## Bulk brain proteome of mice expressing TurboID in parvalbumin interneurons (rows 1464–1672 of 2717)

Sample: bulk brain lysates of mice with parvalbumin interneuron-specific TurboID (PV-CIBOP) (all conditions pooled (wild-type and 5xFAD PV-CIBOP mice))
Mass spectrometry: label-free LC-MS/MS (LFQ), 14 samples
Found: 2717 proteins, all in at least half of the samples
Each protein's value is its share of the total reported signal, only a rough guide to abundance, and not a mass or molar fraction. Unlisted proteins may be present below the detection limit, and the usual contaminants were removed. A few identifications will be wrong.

NFU1 iron-sulfur cluster scaffold homolog, mitochondrial (Nfu1): 45 ppm; Enoyl-CoA delta isomerase 2 (Eci2): 45 ppm; Transferrin receptor protein 1 (Tfrc): 45 ppm; Rap1 GTPase-activating protein 2 (Rap1gap2): 45 ppm; PALM2-AKAP2 fusion protein (Pakap): 45 ppm; Mitochondrial import inner membrane translocase subunit TIM44 (Timm44): 45 ppm; Leucine-rich repeat-containing protein 47 (Lrrc47): 45 ppm; Guanylate kinase (Guk1): 45 ppm; Endoplasmic reticulum junction formation protein lunapark (Lnpk): 45 ppm; Tubulin beta-1 chain (Tubb1): 45 ppm; Exocyst complex component 4 (Exoc4): 45 ppm.
Hepatic and glial cell adhesion molecule (Hepacam): 45 ppm; 26S proteasome non-ATPase regulatory subunit 8 (Psmd8): 45 ppm; Hydroxyacyl-coenzyme A dehydrogenase, mitochondrial (Hadh): 45 ppm; GRIP1-associated protein 1 (Gripap1): 45 ppm; 182 kDa tankyrase-1-binding protein (Tnks1bp1): 45 ppm; Eukaryotic translation initiation factor 3 subunit B (Eif3b): 44 ppm; SPARC-like protein 1 (Sparcl1): 44 ppm; GTPase NRas (Nras): 44 ppm; Phosphatidylserine lipase ABHD16A (Abhd16a): 44 ppm; Proteasome subunit beta type-7 (Psmb7): 44 ppm; Threonine--tRNA ligase 1, cytoplasmic (Tars1): 44 ppm.
Splicing factor 3B subunit 3 (Sf3b3): 44 ppm; Transmembrane emp24 domain-containing protein 7 (Tmed7): 44 ppm; Sodium/calcium exchanger 1 (Slc8a1): 44 ppm; Prosaposin (Psap): 44 ppm; Nectin-1 (Nectin1): 44 ppm; Eukaryotic translation initiation factor 3 subunit L (Eif3l): 44 ppm; Olfactory marker protein (Omp): 43 ppm; Voltage-dependent L-type calcium channel subunit beta-3 (Cacnb3): 43 ppm; Endophilin-B1 (Sh3glb1): 43 ppm; GrpE protein homolog 1, mitochondrial (Grpel1): 43 ppm; Coatomer subunit beta' (Copb2): 43 ppm.
Medium-chain specific acyl-CoA dehydrogenase, mitochondrial (Acadm): 43 ppm; Large ribosomal subunit protein eL38 (Rpl38): 43 ppm; ATP synthase mitochondrial F1 complex assembly factor 1 (Atpaf1): 43 ppm; Methylcrotonoyl-CoA carboxylase beta chain, mitochondrial (Mccc2): 43 ppm; Sodium/potassium/calcium exchanger 2 (Slc24a2): 43 ppm; Bleomycin hydrolase (Blmh): 43 ppm; Tubulin beta-6 chain (Tubb6): 43 ppm; DNA repair nuclease/redox regulator APEX1 (Apex1): 43 ppm; RNA-binding protein Nova-2 (Nova2/Nova1): 43 ppm; Protein kinase C alpha type (Prkca): 43 ppm; Noelin (Olfm1): 43 ppm.
ATPase family AAA domain-containing protein 3A (Atad3a): 43 ppm; Acyl-coenzyme A thioesterase 1 (Acot1/Acot2): 43 ppm; Mitochondrial chaperone BCS1 (Bcs1l): 43 ppm; Membrane-associated phosphatidylinositol transfer protein 2 (Pitpnm2): 42 ppm; Ubiquitin carboxyl-terminal hydrolase isozyme L3 (Uchl3/Uchl4): 42 ppm; Programmed cell death protein 6 (Pdcd6): 42 ppm; 2,4-dienoyl-CoA reductase [(3E)-enoyl-CoA-producing], mitochondrial (Decr1): 42 ppm; cAMP-regulated phosphoprotein 19 (Arpp19): 42 ppm; Prefoldin subunit 6 (Pfdn6): 42 ppm; UMP-CMP kinase 2, mitochondrial (Cmpk2): 42 ppm; Adenosine 5'-monophosphoramidase HINT2 (Hint2): 42 ppm.
Glutamate--cysteine ligase catalytic subunit (Gclc): 42 ppm; Mitofusin-2 (Mfn2): 42 ppm; Large ribosomal subunit protein P1 (Rplp1): 42 ppm; Low molecular weight phosphotyrosine protein phosphatase (Acp1): 42 ppm; Tropomodulin-1 (Tmod1): 41 ppm; Adapter Sh3bgrl (Sh3bgrl): 41 ppm; Medium-chain acyl-CoA ligase ACSF2, mitochondrial (Acsf2): 41 ppm; Receptor-type tyrosine-protein phosphatase alpha (Ptpra): 41 ppm; UDP-glucose:glycoprotein glucosyltransferase 1 (Uggt1): 41 ppm; Cullin-4B (Cul4b): 41 ppm; Astrotactin-1 (Astn1): 41 ppm.
Disco-interacting protein 2 homolog B (Dip2b): 41 ppm; Inositol polyphosphate 1-phosphatase (Inpp1): 41 ppm; E3 ubiquitin-protein ligase UBR4 (Ubr4): 41 ppm; Trafficking protein particle complex subunit 3 (Trappc3): 41 ppm; Dedicator of cytokinesis protein 3 (Dock3): 41 ppm; Endoplasmic reticulum-Golgi intermediate compartment protein 1 (Ergic1): 41 ppm; Methionine adenosyltransferase 2 subunit beta (Mat2b): 41 ppm; Estradiol 17-beta-dehydrogenase 11 (Hsd17b11): 41 ppm; Ubiquitin-associated protein 2-like (Ubap2l): 41 ppm; Oxysterol-binding protein 1 (Osbp): 41 ppm; Ermin (Ermn): 40 ppm.
MOB-like protein phocein (Mob4): 40 ppm; Metaxin-1 (Mtx1): 40 ppm; Eukaryotic translation initiation factor 3 subunit A (Eif3a): 40 ppm; Proliferation marker protein Ki-67 (Mki67): 40 ppm; Trifunctional purine biosynthetic protein adenosine-3 (Gart): 40 ppm; Interleukin enhancer-binding factor 3 (Ilf3): 40 ppm; Kinesin light chain 2 (Klc2): 40 ppm; Large ribosomal subunit protein eL33 (Rpl35a): 40 ppm; Transformer-2 protein homolog beta (Tra2b): 40 ppm; Protein CDV3 (Cdv3): 40 ppm; Liprin-alpha-2 (Ppfia2): 39 ppm.
Tripeptidyl-peptidase 1 (Tpp1): 39 ppm; Density-regulated protein (Denr): 39 ppm; Secretory carrier-associated membrane protein 3 (Scamp3): 39 ppm; Chloride intracellular channel protein 4 (Clic4): 39 ppm; Constitutive coactivator of PPAR-gamma-like protein 1 (FAM120A): 39 ppm; Heterogeneous nuclear ribonucleoprotein L-like (Hnrnpll): 39 ppm; SUMO-activating enzyme subunit 2 (Uba2): 39 ppm; Caprin-1 (Caprin1): 39 ppm; Aminoacyl tRNA synthase complex-interacting multifunctional protein 1 (Aimp1): 39 ppm; Protein FAM136A (Fam136a): 39 ppm; Phosphatidylinositol-binding clathrin assembly protein (Picalm): 39 ppm.
Tubulin-folding cofactor B (Tbcb): 39 ppm; V-type proton ATPase subunit G 1 (Atp6v1g1): 39 ppm; Sorting nexin-12 (Snx12): 39 ppm; Protein NDRG1 (Ndrg1): 39 ppm; Rho GTPase-activating protein 35 (Arhgap35): 39 ppm; CCR4-NOT transcription complex subunit 1 (Cnot1): 38 ppm; Hyccin 2 (Hycc2): 38 ppm; EH domain-containing protein 1 (Ehd1): 38 ppm; Huntingtin-interacting protein 1-related protein (Hip1r): 38 ppm; Activated RNA polymerase II transcriptional coactivator p15 (Sub1): 38 ppm; Protein unc-13 homolog A (Unc13a): 38 ppm.
5'-nucleotidase domain-containing protein 3 (Nt5dc3): 38 ppm; Armadillo repeat-containing protein 10 (Armc10): 38 ppm; MAGUK p55 subfamily member 3 (Mpp3): 38 ppm; Acetyl-CoA carboxylase 1 (Acaca): 38 ppm; 55 kDa erythrocyte membrane protein (Mpp1): 38 ppm; Serine protease HTRA2, mitochondrial (Htra2): 37 ppm; Rab11 family-interacting protein 5 (Rab11fip5): 37 ppm; Phospholipid transfer protein C2CD2L (C2cd2l): 37 ppm; Copine-1 (Cpne1): 37 ppm; Calcium/calmodulin-dependent protein kinase II inhibitor 1 (Camk2n1): 37 ppm; Enoyl-CoA delta isomerase 1, mitochondrial (Eci1): 37 ppm.
Synapsin-3 (Syn3): 37 ppm; E3 ubiquitin-protein ligase NEDD4 (Nedd4): 37 ppm; Inositol polyphosphate 5-phosphatase OCRL (Ocrl): 37 ppm; Phospholipid phosphatase 3 (Plpp3): 37 ppm; Phosphatidylinositol 5-phosphate 4-kinase type-2 alpha (Pip4k2a): 37 ppm; Catenin delta 1 (Ctnnd1): 37 ppm; Mitochondrial fission factor (Mff): 37 ppm; PNMA family member 8B (Pnma8b): 37 ppm; Coiled-coil-helix-coiled-coil-helix domain-containing protein 2 (Chchd2): 37 ppm; Prefoldin subunit 2 (Pfdn2): 36 ppm; Small ribosomal subunit protein uS12 (Rps23): 36 ppm.
Tricarboxylate transport protein, mitochondrial (Slc25a1): 36 ppm; Nuclear transport factor 2 (Nutf2): 36 ppm; Oxysterol-binding protein-related protein 9 (Osbpl9): 36 ppm; Stromal membrane-associated protein 2 (Smap2): 36 ppm; Exocyst complex component 5 (Exoc5): 36 ppm; Nitric oxide synthase 1 (Nos1): 36 ppm; Dystrobrevin alpha (Dtna): 36 ppm; Proteasome activator complex subunit 1 (Psme1): 36 ppm; Tumor protein p63-regulated gene 1-like protein (Tprg1l): 36 ppm; 3-hydroxyisobutyryl-CoA hydrolase, mitochondrial (Hibch): 36 ppm; Purine nucleoside phosphorylase (Pnp): 36 ppm.
Focal adhesion kinase 1 (Ptk2): 36 ppm; Ral GTPase-activating protein subunit beta (Ralgapb): 36 ppm; Intermembrane lipid transfer protein VPS13C (Vps13c): 36 ppm; Mitochondrial potassium channel ATP-binding subunit (Abcb8): 36 ppm; Inactive hydroxysteroid dehydrogenase-like protein 1 (Hsdl1): 36 ppm; Rab3 GTPase-activating protein catalytic subunit (Rab3gap1): 36 ppm; Serine/threonine-protein kinase MRCK beta (Cdc42bpb): 36 ppm; Transcription factor BTF3 homolog 4 (Btf3l4): 36 ppm; U5 small nuclear ribonucleoprotein 200 kDa helicase (Snrnp200): 36 ppm; Lambda-crystallin homolog (Cryl1): 36 ppm; Nuclear distribution protein nudE-like 1 (Ndel1/Nde1): 36 ppm.
Spectrin beta chain (Sptbn4): 36 ppm; Armadillo repeat-containing protein 1 (Armc1): 35 ppm; mRNA cap guanine-N(7) methyltransferase (Rnmt): 35 ppm; Galectin-1 (Lgals1): 35 ppm; Protein kinase C delta type (Prkcd): 35 ppm; RNA transcription, translation and transport factor protein (RTRAF): 35 ppm; Intermembrane lipid transfer protein VPS13A (Vps13a): 35 ppm; KH domain-containing, RNA-binding, signal transduction-associated protein 3 (Khdrbs3): 35 ppm; Mitochondrial import inner membrane translocase subunit Tim10 (Timm10): 35 ppm; Very long-chain specific acyl-CoA dehydrogenase, mitochondrial (Acadvl): 35 ppm; Monoacylglycerol lipase ABHD6 (Abhd6): 35 ppm.
Ras-related protein Rab-3B (Rab3b): 35 ppm; C-Jun-amino-terminal kinase-interacting protein 4 (Spag9): 35 ppm; Small glutamine-rich tetratricopeptide repeat-containing protein beta (Sgtb): 35 ppm; Thioredoxin reductase 1, cytoplasmic (Txnrd1): 35 ppm; CAP-Gly domain-containing linker protein 1 (Clip1): 35 ppm; Serine/threonine-protein kinase 24 (Stk24/Stk26/Stk25): 35 ppm; Large neutral amino acids transporter small subunit 1 (Slc7a5): 35 ppm; TIP41-like protein (Tiprl): 35 ppm; COP9 signalosome complex subunit 8 (Cops8): 35 ppm; Pyridoxal phosphate homeostasis protein (Plpbp): 35 ppm; Traf2 and NCK-interacting protein kinase (Tnik): 35 ppm.
Guanine nucleotide-binding protein G(I)/G(S)/G(O) subunit gamma-13 (Gng13): 34 ppm; Small ubiquitin-related modifier 2 (Sumo2): 34 ppm; Aldehyde dehydrogenase family 3 member A2 (Aldh3a2): 34 ppm; Bis(5'-nucleosyl)-tetraphosphatase [asymmetrical] (Nudt2): 34 ppm; Branched-chain-amino-acid aminotransferase, cytosolic (Bcat1): 34 ppm; Eukaryotic initiation factor 4A-III (Eif4a3): 34 ppm; Breast carcinoma-amplified sequence 1 homolog (Bcas1): 34 ppm; Protein Shroom2 (Shroom2): 34 ppm; 116 kDa U5 small nuclear ribonucleoprotein component (Eftud2): 34 ppm; Proteasome subunit alpha type-2 (Psma2): 34 ppm; BRI3-binding protein (Bri3bp): 34 ppm.
N-acylneuraminate cytidylyltransferase (Cmas): 34 ppm; Endonuclease domain-containing 1 protein (Endod1): 34 ppm; Coatomer subunit epsilon (Cope): 34 ppm; Afadin (Afdn): 34 ppm; Fermitin family homolog 2 (Fermt2): 34 ppm; Adenylosuccinate synthetase isozyme 1 (Adss1): 34 ppm; Sorting nexin-1 (Snx1): 34 ppm; Prothymosin alpha (Ptma): 33 ppm; Protein disulfide-isomerase TMX3 (Tmx3): 33 ppm; Calcium/calmodulin-dependent protein kinase kinase 2 (Camkk2): 33 ppm; Serpin B6 (Serpinb6): 33 ppm.
Fatty acid CoA ligase Acsl3 (Acsl3): 33 ppm; Voltage-dependent calcium channel gamma-3 subunit (Cacng3): 33 ppm; Nucleoprotein TPR (Tpr): 33 ppm; NAD kinase 2, mitochondrial (Nadk2): 33 ppm; Tyrosine-protein kinase Fyn (Fyn): 33 ppm; EARP and GARP complex-interacting protein 1 (Eipr1): 33 ppm; Sterol carrier protein 2 (Scp2): 33 ppm; aldose reductase (Akr1b10): 33 ppm; ADP-ribosylation factor-like protein 8B (Arl8b): 33 ppm; Ubiquitin carboxyl-terminal hydrolase 7 (Usp7): 33 ppm; Large proline-rich protein BAG6 (Bag6): 33 ppm.